== Lonp1 knockdown in immortalized mouse embryonic fibroblasts (rows 1–159 of 477) ==

Immortalized mouse embryonic fibroblasts were treated for 48 hours with an siRNA against Lonp1 or with a non-targeting siRNA. LONP1 is an ATP-dependent protease of the mitochondrial matrix that clears misfolded and regulatory proteins there. Its variants in humans cause CODAS syndrome.

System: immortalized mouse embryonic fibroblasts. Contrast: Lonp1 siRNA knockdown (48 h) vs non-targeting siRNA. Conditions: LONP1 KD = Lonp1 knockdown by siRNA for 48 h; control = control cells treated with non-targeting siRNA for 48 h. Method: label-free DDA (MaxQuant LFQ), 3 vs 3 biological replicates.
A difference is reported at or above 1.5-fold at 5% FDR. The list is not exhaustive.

Of 3878 proteins tested, 250 were higher and 227 lower in “LONP1 KD” than in “control”.

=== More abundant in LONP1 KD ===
Gene	Accession	Protein name	Factor	Replicates agreeing
Ndufs2	Q91WD5	NADH dehydrogenase [ubiquinone] iron-sulfur protein 2, mitochondrial	9.6x	3/3
Ndufb9	Q9CQJ8	NADH dehydrogenase [ubiquinone] 1 beta subcomplex subunit 9	7x	3/3
Mrpl13	Q9D1P0	Large ribosomal subunit protein uL13m	6.2x	3/3
Mrpl28	Q9D1B9	Large ribosomal subunit protein bL28m	5.8x	3/3
Mrpl22	Q8BU88	Large ribosomal subunit protein uL22m	4.6x	3/3
Mlkl	Q9D2Y4	Mixed lineage kinase domain-like protein	4.2x	3/3
Ndufs3	Q9DCT2	NADH dehydrogenase [ubiquinone] iron-sulfur protein 3, mitochondrial	3.7x	3/3
Ndufs8	Q8K3J1	NADH dehydrogenase [ubiquinone] iron-sulfur protein 8, mitochondrial	3.7x	3/3
Blvrb	Q923D2	Flavin reductase (NADPH)	3.3x	3/3
Mrpl21	Q9D1N9	Large ribosomal subunit protein bL21m	3.1x	3/3
Ndufv1	Q91YT0	NADH dehydrogenase [ubiquinone] flavoprotein 1, mitochondrial	3.1x	3/3
Gfer	P56213	FAD-linked sulfhydryl oxidase ALR	2.7x	3/3
Mrps6	P58064	Small ribosomal subunit protein bS6m	2.5x	3/3
Ndufaf7	Q9CWG8	Protein arginine methyltransferase NDUFAF7, mitochondrial	2.5x	3/3
Mrps10	Q80ZK0	Small ribosomal subunit protein uS10m	2.5x	3/3
Itpa	Q9D892	Inosine triphosphate pyrophosphatase	2.4x	3/3
Ndufa2	Q9CQ75	NADH dehydrogenase [ubiquinone] 1 alpha subcomplex subunit 2	2.4x	3/3
Ndufa10	Q99LC3	NADH dehydrogenase [ubiquinone] 1 alpha subcomplex subunit 10, mitochondrial	2.4x	3/3
Pmpcb	Q9CXT8	Mitochondrial-processing peptidase subunit beta	2.4x	3/3
Mrpl14	Q9D1I6	Large ribosomal subunit protein uL14m	2.3x	3/3
Mrps24	Q9CQV5	Small ribosomal subunit protein uS3m	2.3x	3/3
Uqcrc1	Q9CZ13	Cytochrome b-c1 complex subunit 1, mitochondrial	2.2x	3/3
Ndufv2	Q9D6J6	NADH dehydrogenase [ubiquinone] flavoprotein 2, mitochondrial	2.2x	3/3
Pdk3	Q922H2	[Pyruvate dehydrogenase (acetyl-transferring)] kinase isozyme 3, mitochondrial	2.1x	3/3
Stxbp1	O08599	Syntaxin-binding protein 1	2.1x	3/3
Sdhaf2	Q8C6I2	Succinate dehydrogenase assembly factor 2, mitochondrial	2.1x	3/3
Ndufa9	Q9DC69	NADH dehydrogenase [ubiquinone] 1 alpha subcomplex subunit 9, mitochondrial	2.1x	3/3
Mrpl33	Q9CQP0	Large ribosomal subunit protein bL33m	2.1x	3/3
Mrps7	Q80X85	Small ribosomal subunit protein uS7m	2x	3/3
Rex1bd	Q9CYZ6	Required for excision 1-B domain-containing protein	2x	3/3
Mrps34	Q9JIK9	Small ribosomal subunit protein mS34	2x	3/3
Tecr	Q9CY27	Very-long-chain enoyl-CoA reductase	2x	3/3
Mrpl9	Q99N94	Large ribosomal subunit protein bL9m	1.9x	3/3
Poldip2	Q91VA6	Polymerase delta-interacting protein 2	1.9x	3/3
Ndufa6	Q9CQZ5	NADH dehydrogenase [ubiquinone] 1 alpha subcomplex subunit 6	1.9x	3/3
Ndufs1	Q91VD9	NADH-ubiquinone oxidoreductase 75 kDa subunit, mitochondrial	1.9x	3/3
Mrpl10	Q3TBW2	Large ribosomal subunit protein uL10m	1.9x	3/3
Atp5pb	Q9CQQ7	ATP synthase peripheral stalk subunit b, mitochondrial	1.9x	3/3
Mrps16	Q9CPX7	Small ribosomal subunit protein bS16m	1.9x	3/3
Uqcrfs1	Q9CR68	Cytochrome b-c1 complex subunit Rieske, mitochondrial	1.9x	3/3

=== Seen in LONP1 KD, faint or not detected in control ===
Gene name	Protein id	Name	Replicates detected
Kmt2a	P55200	Histone-lysine N-methyltransferase 2A	3/3
Rttn	Q8R4Y8	Rotatin	3/3
Ndufs7	Q9DC70	NADH dehydrogenase [ubiquinone] iron-sulfur protein 7, mitochondrial	3/3
Marf1	Q8BJ34	Meiosis regulator and mRNA stability factor 1	3/3
Mrpl16	Q99N93	Large ribosomal subunit protein uL16m	3/3
Mrpl2	Q9D773	Large ribosomal subunit protein uL2m	3/3
Pdzd8	B9EJ80	PDZ domain-containing protein 8	3/3
Trmu	Q9DAT5	Mitochondrial tRNA-specific 2-thiouridylase 1	3/3
Crat	P47934	Carnitine O-acetyltransferase	3/3
Uqcc2	Q9CQY6	Ubiquinol-cytochrome c reductase complex assembly factor 2	3/3
Samm50	Q8BGH2	Sorting and assembly machinery component 50 homolog	3/3
Arhgef12	Q8R4H2	Rho guanine nucleotide exchange factor 12	3/3
Mpp2	Q9WV34	MAGUK p55 subfamily member 2	3/3
Dis3l2	Q8CI75	DIS3-like exonuclease 2	3/3
Rhot2	Q8JZN7	Mitochondrial Rho GTPase 2	3/3
Plin2	P43883	Perilipin-2	3/3
Glrx2	Q923X4	Glutaredoxin-2, mitochondrial	3/3
Mrps18b	Q99N84	Small ribosomal subunit protein mS40	3/3
Rnf181	Q9CY62	E3 ubiquitin-protein ligase RNF181	3/3
Tbc1d17	Q8BYH7	TBC1 domain family member 17	3/3
Ndufa12	Q7TMF3	NADH dehydrogenase [ubiquinone] 1 alpha subcomplex subunit 12	3/3
Arl6ip1	Q9JKW0	ADP-ribosylation factor-like protein 6-interacting protein 1	3/3
Ndufa5	Q9CPP6	NADH dehydrogenase [ubiquinone] 1 alpha subcomplex subunit 5	3/3
Coq10b	Q3THF9	Coenzyme Q-binding protein COQ10 homolog B, mitochondrial	3/3
Alkbh5	Q3TSG4	RNA demethylase ALKBH5	3/3
Fdx1	P46656	Adrenodoxin, mitochondrial	3/3
Katnb1	Q8BG40	Katanin p80 WD40 repeat-containing subunit B1	3/3
Isy1	Q69ZQ2	Pre-mRNA-splicing factor ISY1 homolog	3/3
Tubb2a	Q7TMM9	Tubulin beta-2A chain	3/3
Chmp1a	Q921W0	Charged multivesicular body protein 1a	3/3
Timm8b	P62077	Mitochondrial import inner membrane translocase subunit Tim8 B	3/3
Pole3	Q9JKP7	DNA polymerase epsilon subunit 3	3/3
Znf830	Q8R1N0	Zinc finger protein 830	3/3
Aldh4a1	Q8CHT0	Delta-1-pyrroline-5-carboxylate dehydrogenase, mitochondrial	3/3
Mrpl30	Q9D7N6	Large ribosomal subunit protein uL30m	3/3
Grpel2	O88396	GrpE protein homolog 2, mitochondrial	3/3
Nacc1	Q7TSZ8	Nucleus accumbens-associated protein 1	3/3
Mrps14	Q9CR88	Small ribosomal subunit protein uS14m	3/3
Atf7	Q8R0S1	Cyclic AMP-dependent transcription factor ATF-7	3/3
Dnajc19	Q9CQV7	Mitochondrial import inner membrane translocase subunit TIM14	3/3

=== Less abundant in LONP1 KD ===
Gene	Accession	Name	Factor	Replicates agreeing
Col1a2	Q01149	Collagen alpha-2(I) chain	12x	3/3
Col1a1	P11087	Collagen alpha-1(I) chain	5x	3/3
Col5a1	O88207	Collagen alpha-1(V) chain	4.6x	3/3
Col5a2	Q3U962	Collagen alpha-2(V) chain	4.3x	3/3
Mcam	Q8R2Y2	Cell surface glycoprotein MUC18	4.1x	3/3
RO60	O08848	RNA-binding protein Ro60	3.7x	3/3
Fn1	P11276	Fibronectin	3.5x	3/3
Yars1	Q91WQ3	Tyrosine--tRNA ligase, cytoplasmic	3.1x	3/3
Tagln	P37804	Transgelin	3.1x	3/3
Bgn	P28653	Biglycan	3x	2/2
Pcolce	Q61398	Procollagen C-endopeptidase enhancer 1	3x	3/3
Tgm2	P21981	Protein-glutamine gamma-glutamyltransferase 2	3x	3/3
Actc1/Acta1	P68033	Actin, alpha cardiac muscle 1	2.9x	3/3
Tmem263	Q9DAM7	Transmembrane protein 263	2.9x	3/3
Ccn1	P18406	CCN family member 1	2.8x	3/3
Filip1l	Q6P6L0	Filamin A-interacting protein 1-like	2.7x	3/3
Col6a1	Q04857	Collagen alpha-1(VI) chain	2.7x	3/3
Luzp1	Q8R4U7	Leucine zipper protein 1	2.5x	3/3
Cnn2	Q08093	Calponin-2	2.5x	3/3
P4ha2	Q60716	Prolyl 4-hydroxylase subunit alpha-2	2.4x	3/3
Fbln2	P37889	Fibulin-2	2.3x	3/3
Sparc	P07214	SPARC	2.3x	3/3
Rigi	Q6Q899	Antiviral innate immune response receptor RIG-I	2.3x	2/2
Zyx	Q62523	Zyxin	2.2x	3/3
Fstl1	Q62356	Follistatin-related protein 1	2.1x	3/3
Lamb1	P02469	Laminin subunit beta-1	2.1x	3/3
Ero1a	Q8R180	ERO1-like protein alpha	2.1x	3/3
Tomm34	Q9CYG7	Mitochondrial import receptor subunit TOM34	2x	3/3
Palld	Q9ET54	Palladin	2x	3/3
Rcn3	Q8BH97	Reticulocalbin-3	2x	3/3
Psmf1	Q8BHL8	Proteasome inhibitor PI31 subunit	1.9x	2/2
Minpp1	Q9Z2L6	Multiple inositol polyphosphate phosphatase 1	1.9x	3/3
Ythdf3	Q8BYK6	YTH domain-containing family protein 3	1.9x	3/3
Scpep1	Q920A5	Retinoid-inducible serine carboxypeptidase	1.9x	3/3
Mmp14	P53690	Matrix metalloproteinase-14	1.9x	3/3
Mrc2	Q64449	C-type mannose receptor 2	1.9x	3/3
Cotl1	Q9CQI6	Coactosin-like protein	1.8x	3/3
Slc38a2	Q8CFE6	Sodium-coupled neutral amino acid symporter 2	1.8x	3/3
Tmed5	Q9CXE7	Transmembrane emp24 domain-containing protein 5	1.8x	3/3

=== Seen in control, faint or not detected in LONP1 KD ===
Gene	Protein id	Description	Replicates detected
Lonp1	Q8CGK3	Lon protease homolog, mitochondrial	3/3
Hsdl2	Q2TPA8	Hydroxysteroid dehydrogenase-like protein 2	3/3
Pdgfrb	P05622	Platelet-derived growth factor receptor beta	3/3
Atf1	P81269	Cyclic AMP-dependent transcription factor ATF-1	3/3
Dapk1	Q80YE7	Death-associated protein kinase 1	3/3
Fam114a2	Q8VE88	Protein FAM114A2	3/3
Tmed2	Q9R0Q3	Transmembrane emp24 domain-containing protein 2	3/3
Pxdn	Q3UQ28	Peroxidasin homolog	3/3
Pld3	O35405	5'-3' exonuclease PLD3	3/3
Thbs1	P35441	Thrombospondin-1	3/3
Gja1	P23242	Gap junction alpha-1 protein	3/3
Vcam1	P29533	Vascular cell adhesion protein 1	3/3
Grb10	Q60760	Growth factor receptor-bound protein 10	3/3
Trim25	Q61510	E3 ubiquitin/ISG15 ligase TRIM25	3/3
Arhgap17	Q3UIA2	Rho GTPase-activating protein 17	3/3
Myl9	Q9CQ19	Myosin regulatory light polypeptide 9	3/3
Lsm3	P62311	U6 snRNA-associated Sm-like protein LSm3	3/3
Rimoc1	Q8BR90	RAB7A-interacting MON1-CCZ1 complex subunit 1	3/3
Stard4	Q99JV5	StAR-related lipid transfer protein 4	3/3
Gstt1	Q64471	Glutathione S-transferase theta-1	3/3
Abhd6	Q8R2Y0	Monoacylglycerol lipase ABHD6	3/3
Mmgt1	Q8K273	ER membrane protein complex subunit 5	3/3
Wdr44	Q6NVE8	WD repeat-containing protein 44	3/3
Commd4	Q9CQ02	COMM domain-containing protein 4	3/3
Syk	P48025	Tyrosine-protein kinase SYK	3/3
Ankrd13a	Q80UP5	Ankyrin repeat domain-containing protein 13A	3/3
Marcksl1	P28667	MARCKS-related protein	3/3
Eogt	Q8BYW9	EGF domain-specific O-linked N-acetylglucosamine transferase	3/3
Scly	Q9JLI6	Selenocysteine lyase	3/3
Col12a1	Q60847	Collagen alpha-1(XII) chain	3/3
Pik3cb	Q8BTI9	Phosphatidylinositol 4,5-bisphosphate 3-kinase catalytic subunit beta isoform	3/3
Smtn	Q921U8	Smoothelin	3/3
Rbpj	P31266	Recombining binding protein suppressor of hairless	3/3
Necap1	Q9CR95	Adaptin ear-binding coat-associated protein 1	3/3
Dock1	Q8BUR4	Dedicator of cytokinesis protein 1	3/3
Polr2j	O08740	DNA-directed RNA polymerase II subunit RPB11	3/3
Sacs	Q9JLC8	Sacsin	3/3
Pla2g15	Q8VEB4	Lysosomal phospholipase A and acyltransferase	3/3
Irgm1	Q60766	Immunity-related GTPase family M protein 1	3/3
Ankrd28	Q505D1	Serine/threonine-protein phosphatase 6 regulatory ankyrin repeat subunit A	3/3

Subunits of respiratory complex I and proteins of the mitochondrial ribosome dominate the increases, which fits the accumulation of matrix proteins when LONP1 is depleted. Type I and V collagens, fibronectin, biglycan and SPARC all fall. LONP1 itself was not detected after knockdown.